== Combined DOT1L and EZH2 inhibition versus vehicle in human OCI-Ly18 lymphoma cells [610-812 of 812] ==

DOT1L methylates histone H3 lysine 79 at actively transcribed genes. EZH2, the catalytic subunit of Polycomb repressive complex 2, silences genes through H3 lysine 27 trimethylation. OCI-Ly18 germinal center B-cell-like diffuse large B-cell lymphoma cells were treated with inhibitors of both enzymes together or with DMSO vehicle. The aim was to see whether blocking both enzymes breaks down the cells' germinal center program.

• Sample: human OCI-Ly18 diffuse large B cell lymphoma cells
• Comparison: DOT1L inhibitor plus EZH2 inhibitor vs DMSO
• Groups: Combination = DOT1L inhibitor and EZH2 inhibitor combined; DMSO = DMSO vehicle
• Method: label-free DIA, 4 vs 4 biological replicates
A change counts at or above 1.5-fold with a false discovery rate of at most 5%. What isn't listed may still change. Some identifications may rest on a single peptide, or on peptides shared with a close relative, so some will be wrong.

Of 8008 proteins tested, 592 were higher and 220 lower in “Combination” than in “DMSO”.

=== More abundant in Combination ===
• SEC11C (Signal peptidase complex catalytic subunit SEC11C)	1.7-fold, 4/4 agree, q=4e-05
• INSIG2 (Insulin-induced gene 2 protein)	1.7-fold, 3/3 agree, q=0.04
• DPYSL5 (Dihydropyrimidinase-related protein 5)	1.7-fold, 4/4 agree, q=0.002
• MYO1B (Unconventional myosin-Ib)	1.7-fold, 4/4 agree, q=9e-06
• QPRT (Nicotinate-nucleotide pyrophosphorylase [carboxylating])	1.7-fold, 4/4 agree, q=2e-06
• LAPTM5 (Lysosomal-associated transmembrane protein 5)	1.7-fold, 4/4 agree, q=0.003
• FAM219B (Protein FAM219B)	1.7-fold, 4/4 agree, q=0.03
• TMEM238 (Transmembrane protein 238)	1.7-fold, 4/4 agree, q=0.04
• PXMP4 (Peroxisomal membrane protein 4)	1.7-fold, 4/4 agree, q=0.02
• H6PD (GDH/6PGL endoplasmic bifunctional protein)	1.7-fold, 4/4 agree, q=0.0002
• HLA-B (HLA class I histocompatibility antigen, B alpha chain)	1.7-fold, 4/4 agree, q=0.0005
• CRAT (Carnitine O-acetyltransferase)	1.7-fold, 4/4 agree, q=7e-05
• HERPUD1 (Homocysteine-responsive endoplasmic reticulum-resident ubiquitin-like domain member 1 protein)	1.7-fold, 4/4 agree, q=0.02
• MFAP3 (Microfibril-associated glycoprotein 3)	1.7-fold, 4/4 agree, q=0.03
• MDFIC (MyoD family inhibitor domain-containing protein)	1.7-fold, 4/4 agree, q=0.005
• SPART (Spartin)	1.7-fold, 4/4 agree, q=0.0006
• F11R (Junctional adhesion molecule A)	1.7-fold, 4/4 agree, q=9e-06
• SFT2D3 (Vesicle transport protein SFT2C)	1.7-fold, 4/4 agree, q=0.003
• CIB1 (Calcium and integrin-binding protein 1)	1.7-fold, 4/4 agree, q=0.01
• PLEKHA7 (Pleckstrin homology domain-containing family A member 7)	1.7-fold, 4/4 agree, q=0.002
• CMPK2 (UMP-CMP kinase 2, mitochondrial)	1.7-fold, 4/4 agree, q=0.007
• HVCN1 (Voltage-gated hydrogen channel 1)	1.7-fold, 4/4 agree, q=0.0002
• UBL3 (Ubiquitin-like protein 3)	1.7-fold, 4/4 agree, q=0.04
• HLA-DOA (HLA class II histocompatibility antigen, DO alpha chain)	1.7-fold, 4/4 agree, q=0.002
• USP30 (Ubiquitin carboxyl-terminal hydrolase 30)	1.7-fold, 4/4 agree, q=0.006
• ANXA4 (Annexin A4)	1.7-fold, 4/4 agree, q=3e-05
• PITPNM2 (Membrane-associated phosphatidylinositol transfer protein 2)	1.7-fold, 4/4 agree, q=8e-05
• CEP83 (Centrosomal protein of 83 kDa)	1.7-fold, 4/4 agree, q=0.02
• MARCKS (Myristoylated alanine-rich C-kinase substrate)	1.7-fold, 4/4 agree, q=0.006
• CORO2A (Coronin-2A)	1.7-fold, 4/4 agree, q=0.0006
• CSTB (Cystatin-B)	1.7-fold, 4/4 agree, q=0.001
• ARL10 (ADP-ribosylation factor-like protein 10)	1.7-fold, 4/4 agree, q=0.007
• SERPINE2 (Glia-derived nexin)	1.7-fold, 4/4 agree, q=0.02
• PLEKHA1 (Pleckstrin homology domain-containing family A member 1)	1.7-fold, 4/4 agree, q=0.03
• LGR4 (Leucine-rich repeat-containing G-protein coupled receptor 4)	1.7-fold, 4/4 agree, q=0.001
• DTD2 (D-aminoacyl-tRNA deacylase 2)	1.7-fold, 4/4 agree, q=0.04
• STX3 (Syntaxin-3)	1.7-fold, 4/4 agree, q=0.0006
• GNA11 (Guanine nucleotide-binding protein subunit alpha-11)	1.7-fold, 4/4 agree, q=0.0001
• BCAP29 (B-cell receptor-associated protein 29)	1.7-fold, 4/4 agree, q=0.0003
• WBP1L (WW domain binding protein 1-like)	1.7-fold, 4/4 agree, q=0.02
• RBKS (Ribokinase)	1.7-fold, 4/4 agree, q=0.005
• COQ3 (Ubiquinone biosynthesis O-methyltransferase, mitochondrial)	1.7-fold, 4/4 agree, q=0.04
• FMNL2 (Formin-like protein 2)	1.7-fold, 4/4 agree, q=0.002
• PNPLA4 (Patatin-like phospholipase domain-containing protein 4)	1.7-fold, 4/4 agree, q=0.0004
• BCL2 (Apoptosis regulator Bcl-2)	1.7-fold, 4/4 agree, q=0.0001
• ERMP1 (Endoplasmic reticulum metallopeptidase 1)	1.7-fold, 4/4 agree, q=5e-06
• SMIM20 (Small integral membrane protein 20)	1.7-fold, 3/3 agree, q=0.01
• HDAC4 (Histone deacetylase 4)	1.7-fold, 4/4 agree, q=0.0006
• TPPP (Tubulin polymerization-promoting protein)	1.6-fold, 4/4 agree, q=0.003
• SELENON (Selenoprotein N)	1.6-fold, 4/4 agree, q=0.04
• AGTRAP (Type-1 angiotensin II receptor-associated protein)	1.6-fold, 4/4 agree, q=0.003
• FKBP11 (Peptidyl-prolyl cis-trans isomerase FKBP11)	1.6-fold, 4/4 agree, q=0.0002
• AMZ2 (Archaemetzincin-2)	1.6-fold, 4/4 agree, q=0.0009
• SERINC1 (Serine incorporator 1)	1.6-fold, 4/4 agree, q=2e-05
• TMTC3 (Protein O-mannosyl-transferase TMTC3)	1.6-fold, 4/4 agree, q=0.01
• ASRGL1 (Isoaspartyl peptidase/L-asparaginase)	1.6-fold, 4/4 agree, q=0.0007
• GRK3 (G protein-coupled receptor kinase 3)	1.6-fold, 4/4 agree, q=0.002
• POGLUT3 (Protein O-glucosyltransferase 3)	1.6-fold, 4/4 agree, q=0.001
• PTTG1IP (Pituitary tumor-transforming gene 1 protein-interacting protein)	1.6-fold, 4/4 agree, q=0.0007
• RDX (Radixin)	1.6-fold, 4/4 agree, q=0.007
• RAB29 (Ras-related protein Rab-7L1)	1.6-fold, 4/4 agree, q=0.002
• SPRYD7 (SPRY domain-containing protein 7)	1.6-fold, 4/4 agree, q=0.006
• NSG1 (Neuronal vesicle trafficking-associated protein 1)	1.6-fold, 4/4 agree, q=0.0003
• BMPR1A (Bone morphogenetic protein receptor type-1A)	1.6-fold, 4/4 agree, q=0.004
• CHIC2 (Cysteine-rich hydrophobic domain-containing protein 2)	1.6-fold, 4/4 agree, q=0.0005
• DIP2A (Disco-interacting protein 2 homolog A)	1.6-fold, 4/4 agree, q=0.02
• CD46 (Membrane cofactor protein)	1.6-fold, 4/4 agree, q=0.0008
• CHID1 (Chitinase domain-containing protein 1)	1.6-fold, 4/4 agree, q=0.0002
• AGPAT3 (1-acyl-sn-glycerol-3-phosphate acyltransferase gamma)	1.6-fold, 4/4 agree, q=0.003
• IGF2BP2 (Insulin-like growth factor 2 mRNA-binding protein 2)	1.6-fold, 4/4 agree, q=0.0001
• SLC29A3 (Equilibrative nucleoside transporter 3)	1.6-fold, 4/4 agree, q=0.02
• ALDH1B1 (Aldehyde dehydrogenase X, mitochondrial)	1.6-fold, 4/4 agree, q=1e-05
• STXBP1 (Syntaxin-binding protein 1)	1.6-fold, 4/4 agree, q=3e-05
• STAT5A (Signal transducer and activator of transcription 5A)	1.6-fold, 4/4 agree, q=0.001
• GALNT12 (Polypeptide N-acetylgalactosaminyltransferase 12)	1.6-fold, 4/4 agree, q=0.003
• PEX2 (Peroxisome biogenesis factor 2)	1.6-fold, 4/4 agree, q=0.002
• SH3GL2 (Endophilin-A1)	1.6-fold, 4/4 agree, q=0.02
• AGMAT (Guanidino acid hydrolase, mitochondrial)	1.6-fold, 4/4 agree, q=0.02
• NPEPL1 (Probable aminopeptidase NPEPL1)	1.6-fold, 4/4 agree, q=0.004
• UGDH (UDP-glucose 6-dehydrogenase)	1.6-fold, 4/4 agree, q=1e-05
• LGALS3BP (Galectin-3-binding protein)	1.6-fold, 4/4 agree, q=0.005
• DNAJC16 (DnaJ homolog subfamily C member 16)	1.6-fold, 4/4 agree, q=0.0003
• HENMT1 (Small RNA 2'-O-methyltransferase)	1.6-fold, 4/4 agree, q=0.04
• CALCOCO2 (Calcium-binding and coiled-coil domain-containing protein 2)	1.6-fold, 4/4 agree, q=3e-05
• APMAP (Adipocyte plasma membrane-associated protein)	1.6-fold, 4/4 agree, q=0.0001
• S100A13 (Protein S100-A13)	1.6-fold, 4/4 agree, q=0.004
• MAP1LC3A (Microtubule-associated protein 1 light chain 3 alpha)	1.6-fold, 4/4 agree, q=0.005
• POMGNT1 (Protein O-linked-mannose beta-1,2-N-acetylglucosaminyltransferase 1)	1.6-fold, 4/4 agree, q=0.02
• DFFB (DNA fragmentation factor subunit beta)	1.6-fold, 4/4 agree, q=0.01
• BLOC1S4 (Biogenesis of lysosome-related organelles complex 1 subunit 4)	1.6-fold, 4/4 agree, q=0.0003
• PAGR1 (PAXIP1-associated glutamate-rich protein 1)	1.6-fold, 4/4 agree, q=0.04
• IGLL1 (Immunoglobulin lambda-like polypeptide 1)	1.6-fold, 4/4 agree, q=3e-05
• KCT2 (Keratinocyte-associated transmembrane protein 2)	1.6-fold, 4/4 agree, q=0.007
• SPATA33 (Spermatogenesis-associated protein 33)	1.6-fold, 4/4 agree, q=0.01
• PRNP (Major prion protein)	1.6-fold, 4/4 agree, q=0.006
• SORL1 (Sortilin-related receptor)	1.6-fold, 4/4 agree, q=0.01
• LDB3 (LIM domain-binding protein 3)	1.6-fold, 4/4 agree, q=0.0005
• ARID3A (AT-rich interactive domain-containing protein 3A)	1.6-fold, 4/4 agree, q=0.0008
• FECH (Ferrochelatase, mitochondrial)	1.6-fold, 4/4 agree, q=2e-05
• MANBA (Beta-mannosidase)	1.6-fold, 4/4 agree, q=0.003
• PTEN (Phosphatidylinositol 3,4,5-trisphosphate 3-phosphatase and dual-specificity protein phosphatase PTEN)	1.6-fold, 4/4 agree, q=0.002
• LMBRD1 (Lysosomal cobalamin transport escort protein LMBD1)	1.6-fold, 4/4 agree, q=0.003
• PLSCR3 (Phospholipid scramblase 3)	1.6-fold, 4/4 agree, q=0.005
• TPD52L1 (Tumor protein D53)	1.6-fold, 4/4 agree, q=0.001
• CSRP1 (Cysteine and glycine-rich protein 1)	1.6-fold, 4/4 agree, q=0.007
• ADD2 (Beta-adducin)	1.6-fold, 4/4 agree, q=0.03
• PGGHG (Protein-glucosylgalactosylhydroxylysine glucosidase)	1.6-fold, 4/4 agree, q=0.004
• TGOLN2 (Trans-Golgi network integral membrane protein 2)	1.6-fold, 4/4 agree, q=0.02
• POLR3GL (DNA-directed RNA polymerase III subunit RPC7-like)	1.6-fold, 4/4 agree, q=0.009
• CNNM4 (Metal transporter CNNM4)	1.6-fold, 4/4 agree, q=0.0007
• IL18 (Interleukin-18)	1.6-fold, 4/4 agree, q=0.02
• GDPD1 (Lysophospholipase D GDPD1)	1.6-fold, 3/3 agree, q=0.04
• LZTFL1 (Leucine zipper transcription factor-like protein 1)	1.6-fold, 4/4 agree, q=0.0001
• RASA1 (Ras GTPase-activating protein 1)	1.6-fold, 4/4 agree, q=0.009
• TNFRSF21 (Tumor necrosis factor receptor superfamily member 21)	1.6-fold, 4/4 agree, q=0.002
• YIPF4 (Protein YIPF4)	1.6-fold, 4/4 agree, q=0.0002
• FMO4 (Dimethylaniline monooxygenase [N-oxide-forming] 4)	1.6-fold, 4/4 agree, q=0.005
• CLN3 (Battenin)	1.6-fold, 4/4 agree, q=0.006
• DENND5B (DENN domain-containing protein 5B)	1.6-fold, 4/4 agree, q=0.009
• DGCR2 (Integral membrane protein DGCR2/IDD)	1.6-fold, 4/4 agree, q=0.02
• YIPF6 (Protein YIPF6)	1.6-fold, 4/4 agree, q=0.02
• PCBD1 (Pterin-4-alpha-carbinolamine dehydratase)	1.6-fold, 4/4 agree, q=0.0003
• STX8 (Syntaxin-8)	1.6-fold, 4/4 agree, q=3e-05
• CD81 (CD81 antigen)	1.6-fold, 4/4 agree, q=0.0006
• BET1L (BET1-like protein)	1.6-fold, 4/4 agree, q=0.003
• REPIN1 (DNA-binding protein REPIN1)	1.6-fold, 4/4 agree, q=3e-05
• WDFY1 (WD repeat and FYVE domain-containing protein 1)	1.6-fold, 4/4 agree, q=0.0003
• UGCG (Ceramide glucosyltransferase)	1.6-fold, 4/4 agree, q=0.01
• CKAP4 (Cytoskeleton-associated protein 4)	1.6-fold, 4/4 agree, q=1e-05
• TSPO (Translocator protein)	1.6-fold, 4/4 agree, q=0.0005
• CD99L2 (CD99 antigen-like protein 2)	1.6-fold, 4/4 agree, q=0.01
• TMEM254 (Transmembrane protein 254)	1.6-fold, 4/4 agree, q=0.01
• HIBADH (3-hydroxyisobutyrate dehydrogenase, mitochondrial)	1.6-fold, 4/4 agree, q=6e-05
• SLC43A2 (Large neutral amino acids transporter small subunit 4)	1.6-fold, 4/4 agree, q=0.0008
• RAB11FIP5 (Rab11 family-interacting protein 5)	1.6-fold, 4/4 agree, q=0.03
• ATP1A3 (Sodium/potassium-transporting ATPase subunit alpha-3)	1.6-fold, 4/4 agree, q=9e-05
• SLC39A3 (Zinc transporter ZIP3)	1.6-fold, 4/4 agree, q=0.001
• NMT2 (Glycylpeptide N-tetradecanoyltransferase 2)	1.6-fold, 4/4 agree, q=0.002
• ACOX1 (Peroxisomal acyl-coenzyme A oxidase 1)	1.6-fold, 4/4 agree, q=0.0009
• LITAF (Lipopolysaccharide-induced tumor necrosis factor-alpha factor)	1.6-fold, 4/4 agree, q=3e-05
• DOK3 (Docking protein 3)	1.6-fold, 4/4 agree, q=5e-05
• ATP6V0A1 (V-type proton ATPase 116 kDa subunit a 1)	1.6-fold, 4/4 agree, q=0.0005
• FOXRED2 (FAD-dependent oxidoreductase domain-containing protein 2)	1.6-fold, 4/4 agree, q=0.005
• TMEM177 (Transmembrane protein 177)	1.6-fold, 4/4 agree, q=0.0009
• YIPF1 (Protein YIPF1)	1.6-fold, 4/4 agree, q=0.02
• FUCA1 (Tissue alpha-L-fucosidase)	1.6-fold, 4/4 agree, q=0.0003
• TKFC (Triokinase/FMN cyclase)	1.6-fold, 4/4 agree, q=5e-06
• CLDND1 (Claudin domain-containing protein 1)	1.6-fold, 4/4 agree, q=0.001
• MTHFR (Methylenetetrahydrofolate reductase (NADPH))	1.5-fold, 4/4 agree, q=5e-05
• ISCA2 (Iron-sulfur cluster assembly 2 homolog, mitochondrial)	1.5-fold, 4/4 agree, q=0.01
• NCOA6 (Nuclear receptor coactivator 6)	1.5-fold, 4/4 agree, q=0.04
• SERPINH1 (Serpin H1)	1.5-fold, 4/4 agree, q=1e-05
• ALDH3A2 (Aldehyde dehydrogenase family 3 member A2)	1.5-fold, 4/4 agree, q=1e-05
• ZNF385A (Zinc finger protein 385A)	1.5-fold, 4/4 agree, q=0.007
• RAI14 (Ankycorbin)	1.5-fold, 4/4 agree, q=0.0002
• MINK1 (Misshapen-like kinase 1)	1.5-fold, 4/4 agree, q=0.002
• GOLGA7 (Golgin subfamily A member 7)	1.5-fold, 4/4 agree, q=0.0002
• PTGR3 (Prostaglandin reductase 3)	1.5-fold, 4/4 agree, q=0.003
• ACSF2 (Medium-chain acyl-CoA ligase ACSF2, mitochondrial)	1.5-fold, 4/4 agree, q=6e-05
• SEMA4B (Semaphorin-4B)	1.5-fold, 4/4 agree, q=0.001
• HSH2D (Hematopoietic SH2 domain-containing protein)	1.5-fold, 4/4 agree, q=0.01
• IGF2R (Cation-independent mannose-6-phosphate receptor)	1.5-fold, 4/4 agree, q=6e-06
• CBX4 (E3 SUMO-protein ligase CBX4)	1.5-fold, 4/4 agree, q=0.001
• MYO1D (Unconventional myosin-Id)	1.5-fold, 4/4 agree, q=0.04
• TTC19 (Tetratricopeptide repeat protein 19, mitochondrial)	1.5-fold, 4/4 agree, q=0.01
• CALCOCO1 (Calcium-binding and coiled-coil domain-containing protein 1)	1.5-fold, 4/4 agree, q=4e-05
• LPCAT1 (Lysophosphatidylcholine acyltransferase 1)	1.5-fold, 4/4 agree, q=0.0004
• Mgu (Uroporphyrinogen-III synthase)	1.5-fold, 4/4 agree, q=4e-05
• STARD3NL (STARD3 N-terminal-like protein)	1.5-fold, 4/4 agree, q=0.002
• EHHADH (Peroxisomal bifunctional enzyme)	1.5-fold, 4/4 agree, q=0.0003
• C11orf68 (UPF0696 protein C11orf68)	1.5-fold, 4/4 agree, q=0.006
• PYGL (Glycogen phosphorylase, liver form)	1.5-fold, 4/4 agree, q=0.0002
• BOLA1 (BolA-like protein 1)	1.5-fold, 4/4 agree, q=0.02
• PLSCR1 (Phospholipid scramblase 1)	1.5-fold, 4/4 agree, q=0.002
• ITM2B (Integral membrane protein 2B)	1.5-fold, 4/4 agree, q=0.003
• CANT1 (Soluble calcium-activated nucleotidase 1)	1.5-fold, 4/4 agree, q=0.0008
• ABCA1 (Phospholipid-transporting ATPase ABCA1)	1.5-fold, 4/4 agree, q=0.0001
• GOLM2 (Protein GOLM2)	1.5-fold, 4/4 agree, q=0.01
• IMPACT (Protein IMPACT)	1.5-fold, 4/4 agree, q=0.0003
• THNSL1 (Threonine synthase-like 1)	1.5-fold, 4/4 agree, q=0.0001
• ADCY7 (Adenylate cyclase type 7)	1.5-fold, 4/4 agree, q=0.0007
• ARPC1A (Actin-related protein 2/3 complex subunit 1A)	1.5-fold, 4/4 agree, q=9e-05
• SRD5A3 (Polyprenal reductase)	1.5-fold, 4/4 agree, q=0.002
• ACADSB (Short/branched chain specific acyl-CoA dehydrogenase, mitochondrial)	1.5-fold, 4/4 agree, q=4e-05
• TMED3 (Transmembrane emp24 domain-containing protein 3)	1.5-fold, 4/4 agree, q=0.001
• LIPA (Lysosomal acid lipase/cholesteryl ester hydrolase)	1.5-fold, 4/4 agree, q=0.0009
• DMAC2 (Distal membrane-arm assembly complex protein 2)	1.5-fold, 4/4 agree, q=0.01
• FAM20B (Glycosaminoglycan xylosylkinase)	1.5-fold, 4/4 agree, q=0.006
• ARFGAP3 (ADP-ribosylation factor GTPase-activating protein 3)	1.5-fold, 4/4 agree, q=0.0003
• TMEM106B (Transmembrane protein 106B)	1.5-fold, 4/4 agree, q=0.0003
• COPRS (Coordinator of PRMT5 and differentiation stimulator)	1.5-fold, 4/4 agree, q=0.002
• LRPAP1 (Alpha-2-macroglobulin receptor-associated protein)	1.5-fold, 4/4 agree, q=0.0003
• CHMP6 (Charged multivesicular body protein 6)	1.5-fold, 4/4 agree, q=0.0006
• JOSD1 (Josephin-1)	1.5-fold, 4/4 agree, q=0.02
• ACADS (Short-chain specific acyl-CoA dehydrogenase, mitochondrial)	1.5-fold, 4/4 agree, q=0.03
• XPR1 (Solute carrier family 53 member 1)	1.5-fold, 4/4 agree, q=0.02
• PIGS (GPI-anchor transamidase component PIGS)	1.5-fold, 4/4 agree, q=0.004
• NAGLU (Alpha-N-acetylglucosaminidase)	1.5-fold, 4/4 agree, q=0.005
• PLOD1 (Procollagen-lysine,2-oxoglutarate 5-dioxygenase 1)	1.5-fold, 4/4 agree, q=0.0002
• CTSS (Cathepsin S)	1.5-fold, 4/4 agree, q=2e-05
• OSTC (Oligosaccharyltransferase complex subunit OSTC)	1.5-fold, 4/4 agree, q=0.005
• TMEM123 (Porimin)	1.5-fold, 4/4 agree, q=0.001
• DGLUCY (D-glutamate cyclase, mitochondrial)	1.5-fold, 4/4 agree, q=0.002